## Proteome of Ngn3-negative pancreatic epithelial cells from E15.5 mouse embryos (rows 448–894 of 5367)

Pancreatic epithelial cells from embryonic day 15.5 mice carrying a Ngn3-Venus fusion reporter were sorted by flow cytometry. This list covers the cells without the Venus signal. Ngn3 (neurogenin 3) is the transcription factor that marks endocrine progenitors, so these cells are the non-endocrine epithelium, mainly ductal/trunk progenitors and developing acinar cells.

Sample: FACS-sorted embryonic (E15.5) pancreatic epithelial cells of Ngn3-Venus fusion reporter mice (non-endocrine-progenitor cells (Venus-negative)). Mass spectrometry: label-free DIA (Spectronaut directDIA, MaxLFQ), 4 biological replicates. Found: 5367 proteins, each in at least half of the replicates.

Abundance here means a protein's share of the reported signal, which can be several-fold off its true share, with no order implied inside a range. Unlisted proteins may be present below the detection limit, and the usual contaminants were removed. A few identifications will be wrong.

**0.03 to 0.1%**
Gene name	Accession
Acly	Q3V117
Acot1	O55137
Ahsa1	Q8BK64
Akr1c13	Q8VC28
Apex1	P28352
Ass1	P16460
Atp5f1c	Q91VR2
Atp5f1d	Q9D3D9
Atp5f1e	P56382
Atp5pf	P97450
Btf3l4	Q9CQH7
C1qbp	Q8R5L1
Caprin1	Q60865
Capza2	P47754
Capzb	P47757
Cbx3	P23198
Clic1	Q9Z1Q5
Clta	B1AWE0
Cnpy2	Q9QXT0
Copa	Q8CIE6
Copb1	Q9JIF7
Cotl1	Q9CQI6
Csnk2a1	Q60737
Ctnnb1	Q02248
Cyb5r3	Q9DCN2
Dcps	Q9DAR7
Ddx1	Q91VR5
Decr1	Q9CQ62
Dlst	Q9D2G2
Dnaja1	P63037
Dnaja2	Q9QYJ0
Dnmt1	P13864
Dpp3	Q99KK7
Dpy30	Q99LT0
Eif3e	P60229
Eif3g	Q9Z1D1
Eif3i	Q9QZD9
Eif3k	Q9DBZ5
Eif4a3	Q91VC3
Eif4e	P63073
Erp44	Q9D1Q6
Etfb	Q9DCW4
Ezr	P26040
Fbl	P35550
Fh	P97807
Fkbp3	Q62446
Fkbp9	Q9Z247
Flnc	Q8VHX6
Gamt	O35969
Glrx3	Q9CQM9
Gm20521	D3Z5F7
Grhpr	Q91Z53
Gspt1	Q8R050
Gstm2	P15626
Hadh	Q61425
Hadha	Q8BMS1
Hdac2	P70288
Hdlbp	Q8VDJ3
Hint1	P70349
Hnrnpdl	D3YTQ3
Immt	Q8CAQ8
Itpa	Q9D892
Kars1	Q99MN1
Lrpap1	P55302
Mapre1	Q61166
Mcm3	P25206
Mcm4	P49717
Mcm6	P97311
Mlh1	Q9JK91
Ndufs3	Q9DCT2
Ndufv1	Q91YT0
Nmral1	Q8K2T1
Ogdh	Q60597
Pdap1	Q3UHX2
Pdha1	P35486
Pebp1	P70296
Pgd	Q9DCD0
Phpt1	Q9DAK9
Pin1	Q9QUR7
Ppp2cb	P62715
Psma3	O70435
Psma6	Q9QUM9
Psmb4	P99026
Psmc6	P62334
Psmd11	Q8BG32
Psmd2	Q8VDM4
Puf60	Q3UEB3
Pygm	Q9WUB3
Rab5c	P35278
Rad23b	P54728
Rcc1	Q8VE37
Rcc2	Q8BK67
Rexo2	Q9D8S4
Rpl22l1	Q9D7S7
Rpl23a	P62751
Rpl29	P47915
Rpl36	P47964
Rpn2	Q9DBG6
Rps29	P62274
Ruvbl1	P60122
Sec61a1	P61620
Sf3b2	Q3UJB0
Sf3b6	P59708
Slc25a3	Q8VEM8
Slc3a2	P10852
Smarcc1	P97496
Snrpa	Q62189
Snrpb/Snrpn	P27048
Spcs2	Q9CYN2
Sptbn1	Q62261
Tardbp	Q8BLD4
Tbca	P48428
Tmed10	Q9D1D4
Tpm4	Q6IRU2
Ttr	P07309
Tubb2a	Q7TMM9
Tufm	Q8BFR5
U2af1	Q9D883
Uqcrb	Q9D855
Uqcrq	Q9CQ69

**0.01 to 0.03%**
Gene name	Accession
Aars1	Q8BGQ7
Abce1	P61222
Acaa1a	Q921H8
Acat2	Q8CAY6
Acin1	Q9JIX8
Acp1	Q9D358
Actl6a	Q9Z2N8
Actr3	Q99JY9
Adh5	P28474
Adsl	P54822
Ahnak	E9Q616
Aimp1	P31230
Aimp2	Q8R010
Ak3	Q9WTP7
Akr1b1	P45376
Alad	P10518
Aldh18a1	Q9Z110
Aldh9a1	Q9JLJ2
Anp32e	P97822
Anpep	P97449
Anxa7	Q07076
Ap1b1	O35643
Arhgap1	Q5FWK3
Arl3	Q9WUL7
Arpc2	Q9CVB6
Arpc4	P59999
Arpc5	Q9CPW4
Arpc5l	Q9D898
Atp2a2	O55143
Atp5mg	Q9CPQ8
Atp5pb	Q9CQQ7
Atp6v1a	P50516
Atxn10	P28658
Bag6	Q9Z1R2
Bclaf1	Q8K019
Blmh	Q8R016
Btf3	Q64152
Cap1	P40124
Cbs	Q91WT9
Cbx5	Q61686
Ccar2	Q8VDP4
Cd2ap	Q9JLQ0
Cdc42	P60766
Cdc5l	Q6A068
Cdkn1c	P49919
Cdv3	Q4VAA2
Cel	Q64285
Cela1	Q91X79
Chd4	E9QAS4
Ckap4	Q8BMK4
Clint1	Q5SUH7
Clns1a	Q61189
Clu	Q06890
Cmpk1	Q9DBP5
Copb2	O55029
Cope	O89079
Copg1	Q9QZE5
Cops6	O88545
Cox5b	P19536
Cpne8	Q9DC53
Cpsf6	H3BJW3
Cpt2	P52825
Csde1	Q91W50
Ctbp1	O88712
Ctbp2	Q91YZ2
Ctnna1	P26231
Ctnnd1	P30999
Ctsb	P10605
Ctsz	Q9WUU7
Cttn	Q60598
Cxadr	P97792
Cyb5a	P56395
Cycs	P62897
Dap	Q91XC8
Dbn1	Q9QXS6
Dctn2	Q99KJ8
Ddt	O35215
Ddx17	Q501J6
Ddx21	Q9JIK5
Dek	Q7TNV0
Dhrs4	Q99LB2
Dlat	Q8BMF4
Dld	O08749
Dnajb11	Q99KV1
Dnpep	Q9Z2W0
Dtymk	P97930
Echs1	Q8BH95
Efhd2	Q8C845
Eif1	P48024
Eif1a	Q60872
Eif2s1	Q6ZWX6
Eif2s3x	Q9Z0N1
Eif3a	P23116
Eif3b	Q8JZQ9
Eif3d	O70194
Eif3h	Q91WK2
Eif3l	Q8QZY1
Eif4g1	E9PVC5
Elob	P62869
Elp1	Q7TT37
Eny2	Q9JIX0
Eprs1	Q8CGC7
Eps15l1	Q60902
Esd	Q9R0P3
Ewsr1	Q61545
Fam162a	Q9D6U8
Farsa	Q8C0C7
Fasn	P19096
Fen1	Q91Z50
Fkbp2	P45878
Fscn1	Q61553
Ftl1	Q9CPX4
Fxr2	Q6P5B5
Galk1	Q9R0N0
Ganab	Q8BHN3
Gar1	Q9CY66
Gars1	Q9CZD3
Gatd3	Q9D172
Gcn1	E9PVA8
Glg1	Q61543
Glod4	Q9CPV4
Gmps	Q3THK7
Gnai2	P08752
Got1	P05201
Gps1	Q99LD4
Gpx1	P11352
Gsr	P47791
Gstm5	P48774
Gtf2i	Q3UHU8
H2ac21	Q64522
Hdac1	O09106
Hm13	Q9D8V0
Hmga1	P17095
Hmox2	O70252
Hnrnpll	Q921F4
Hnrnpul2	Q00PI9
Hprt1	P00493
Hsd17b4	P51660
Iars1	Q8BU30
Ide	F6RPJ9
Igf2bp3	Q9CPN8
Ilf3	Q9Z1X4
Impa1	O55023
Itga6	Q61739
Itgb1	P09055
Jup	Q02257
Kif5b	Q61768
Krt19	P19001
Lap3	Q9CPY7
Lasp1	Q61792
Lonp1	Q8CGK3
Lrpprc	Q6PB66
Lrrc59	Q922Q8
Lsm3	P62311
Lsm6	P62313
Lsm7	Q9CQQ8
Magoh/Magohb	P61327
Manf	Q9CXI5
Map1lc3b	Q9CQV6
Mapk1	P63085
Matr3	Q8K310
Mcm5	P49718
Mesd	Q9ERE7
Metap2	O08663
Mocs3	A2BDX3
Mri1	Q9CQT1
Msh2	P43247
Mt2	P02798
Mtap	Q9CQ65
Mydgf	Q9CPT4
Myef2	Q8C854
Myg1	Q9JK81
Myh10	Q61879
Nap1l4	Q78ZA7
Ndufa10	Q99LC3
Ndufa13	Q9ERS2
Ndufs1	Q91VD9
Ndufs5	Q99LY9
Nedd8	P29595
Npm3	Q9CPP0
Nsun2	Q1HFZ0
Nudcd2	Q9CQ48
Nudt21	Q9CQF3
Nup62	Q63850
Nup85	Q8R480
Nup93	Q8BJ71
Ola1	Q9CZ30
Parp1	Q921K2
Pbdc1	Q9D0B6
Pcca	Q91ZA3
Pck2	Q8BH04
Pcyox1	Q9CQF9
Pfdn6	Q03958
Pgm1	Q9D0F9
Plec	Q9QXS1
Pnn	O35691
Pnp	P23492
Por	P37040
Ppa2	Q91VM9
Ppp1ca	P62137
Pqbp1	Q91VJ5
Prdx3	P20108
Prpf19	Q99KP6
Prpf8	Q99PV0
Prps2	Q9CS42
Psap	Q61207
Psma2	P49722
Psmb2	Q9R1P3
Psmb3	Q9R1P1
Psmb5	O55234
Psmb7	P70195
Psmc2	P46471
Psmc3	O88685
Psmc5	P62196
Psmd1	Q3TXS7
Psmd13	Q9WVJ2
Psmd14	O35593
Psmd6	Q99JI4
Psmd7	P26516
Psmd8	Q9CX56
Ptpa	P58389
Ptrh2	Q8R2Y8
Ptrhd1	D3Z4S3
Pycr1	Q922W5
Qdpr	Q8BVI4
Rab18	P35293
Rab1b	Q9D1G1
Rab6a	P35279
Raly	Q64012
Ranbp3	Q9CT10
Rangap1	P46061
Rars1	Q9D0I9
Rbm14	Q8C2Q3
Rbm39	Q8VH51
Rbp1	Q00915
Rcn3	Q8BH97
REFSEQ:XP_001252647	REFSEQ:XP_001252647
Rfc4	Q99J62
Rnpep	Q8VCT3
Rpl32	P62911
Rps15	P62843
Rrm1	P07742
RTRAF	Q9CQE8
Ruvbl2	Q9WTM5
S100a10	P08207
S100a6	P14069
Samm50	Q8BGH2
Scg3	P47867
Sec13	Q9D1M0
Sec31a	Q3UPL0
Sephs1	Q8BH69
Septin7	O55131
Septin9	Q80UG5
Serpina6	Q06770
Serpinb1a	Q9D154
Sf3a1	Q8K4Z5
Sf3a3	Q9D554
Sf3b1	Q99NB9
Sgta	Q8BJU0
Sh3bgrl3	Q91VW3
Slc25a5	P51881
Smu1	Q3UKJ7
Smyd5	Q3TYX3
Snrnp200	Q6P4T2
Snrpe	P62305
Snrpf	P62307
Sos2	Q02384
Spr	G3UXX3
Sri	Q6P069
Srrm2	Q8BTI8
Srrt	Q99MR6
Srsf10	Q9R0U0
Ssb	P32067
Ssr4	Q62186
Strap	Q9Z1Z2
Stt3a	P46978
Stub1	Q9WUD1
Sub1	P11031
Suclg1	Q9WUM5
Suclg2	Q9Z2I8
Sumo1	P63166
Supt16	G3X956
Supt4h1a/Supt4h1b	P63271
Tecr	Q9CY27
Tfg	Q9Z1A1
Tgm2	P21981
Thop1	A0A0R4IZY0
Tia1	G5E8L2
Timm8b	P62077
Tm9sf3	Q9ET30
Tmed2	Q9R0Q3
Tmed4	Q8R1V4
Tnpo1	Q8BFY9
Top2a	Q01320
Top2b	Q64511
Tpd52	Q62393
Tpr	F6ZDS4
Tra2b	P62996
Trap1	Q9CQN1
Tsn	Q62348
Tst	P52196
Txndc17	Q9CQM5
U2af2	P26369
Uba2	Q9Z1F9
Ube2d2	P62838
Ube2l3	P68037
Ube2m	P61082
Ube2z	Q3UE37
Ubl5	Q9EPV8
Ubn2	Q80WC1
Ubxn1	Q922Y1
Uchl5	Q9WUP7
Ufm1	P61961
Uggt1	Q6P5E4
Upf1	Q9EPU0
Uqcrc2	Q9DB77
Uqcrh	P99028
Usp14	Q9JMA1
Usp15	Q8R5H1
Vapb	Q9QY76
Vars1	Q9Z1Q9
Vcl	Q64727
Vps35	Q9EQH3
Wars1	P32921
Wdr82	Q8BFQ4
Xpnpep1	Q3UE92
Ywhah	P68510